Eukaryotic translation initiation factor 5A-2 (ANB1) in Saccharomyces cerevisiae

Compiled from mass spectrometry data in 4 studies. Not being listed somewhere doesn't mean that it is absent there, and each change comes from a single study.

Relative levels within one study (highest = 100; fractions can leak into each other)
  fractions of cultured cells: 100 kDa filter retentate 100, 30 kDa filter retentate 31, 50 kDa filter retentate 24

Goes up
  8 mM DTT (2 h) vs untreated [whole-cell homogenate of Saccharomyces cerevisiae (strain SSY122) cells grown in SCD medium]: quantified only in DTT (n=3)

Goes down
  12 °C vs 30 °C [Saccharomyces cerevisiae bioethanol strain Ethanol Red grown in anaerobic glucose-limited chemostats]: 2.4× (n=3)
  UPF3 deletion vs wild type [Saccharomyces cerevisiae cells]: 2.6× (n=4)